# PI 38:1

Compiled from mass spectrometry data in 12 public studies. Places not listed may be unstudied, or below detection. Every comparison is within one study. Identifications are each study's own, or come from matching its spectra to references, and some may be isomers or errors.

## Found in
brain (Mus musculus) — 2 studies
skeletal muscle (Mus musculus) — 2 studies
cerebral cortex (Mus musculus) — 2 studies
ear skin (Mus musculus) — 1 study
epididymal adipose tissue (Mus musculus) — 1 study
liver (Mus musculus) — 1 study
blood serum (Mus musculus) — 1 study
cerebellum (Mus musculus) — 1 study
hippocampus (Mus musculus) — 1 study
hypothalamus (Mus musculus) — 1 study
medulla (Mus musculus) — 1 study
midbrain (Mus musculus) — 1 study
olfactory bulb (Mus musculus) — 1 study
pons (Mus musculus) — 1 study
thalamus (Mus musculus) — 1 study
basal ganglia (Mus musculus) — 1 study
spinal cord (Mus musculus) — 1 study
Neuro2A cells (Mus musculus) — 1 study
heart (Mus musculus) — 1 study

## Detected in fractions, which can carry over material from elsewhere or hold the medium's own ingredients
RAW264.7 cells, plasma membrane (Mus musculus) — 1 study

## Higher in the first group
heart of 75-day-old mice; CHCHD10 S55L mutant vs wild type, both on control diet: 2.4-fold (n=8)
skeletal muscle of 8-10 week old male C57BL/6J mice; Fads2 knockout vs wild type: 3.9-fold (n=3)

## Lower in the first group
plasma of adult male C57BL/6 mice fasted for 6 h; 4°C vs room temperature exposure for 6 h, fasted: 1.6-fold (n=20)
brain of Plp1-iCKO-Myrf mice; Cre-positive (Myrf loss) vs Cre-negative, 6 weeks after tamoxifen: 5-fold (n=3)
brain of Plp1-iCKO-Myrf mice; Cre-positive (Myrf loss) vs Cre-negative, 12 weeks after tamoxifen: 4.9-fold (n=5)
brain of Plp1-iCKO-Myrf mice; Cre-positive (Myrf loss) vs Cre-negative, 18 weeks after tamoxifen: 2.6-fold (n=6)
brain of Plp1-iCKO-Myrf mice; Sob-AM2 chow vs control chow in Cre-positive mice, 18 weeks after tamoxifen: 2.3-fold (n=8)
cerebral cortex of male C57BL/6J mice; aged (112 weeks) vs young (8 weeks): 1.5-fold (n=5)
esophageal biopsy tissue from patients; esophageal adenocarcinoma vs healthy normal esophagus: 1.8-fold (n=10)
heart of 75-day-old mice; high fat diet vs control diet, in CHCHD10 S55L heterozygous mice: 1.8-fold (n=8)
thioglycollate-elicited peritoneal macrophages of male mice; Ldlr knockout vs wild type, both on high cholesterol/high fat diet: 3.5-fold (n=9)
spinal cord of Plp1-iCKO-Myrf mice; Cre-positive (Myrf loss) vs Cre-negative, 12 weeks after tamoxifen: 3.8-fold (n=5)
spinal cord of Plp1-iCKO-Myrf mice; Cre-positive (Myrf loss) vs Cre-negative, 18 weeks after tamoxifen: 3-fold (n=8)
spinal cord of Plp1-iCKO-Myrf mice; Cre-positive (Myrf loss) vs Cre-negative, 24 weeks after tamoxifen: 2.1-fold (n=3)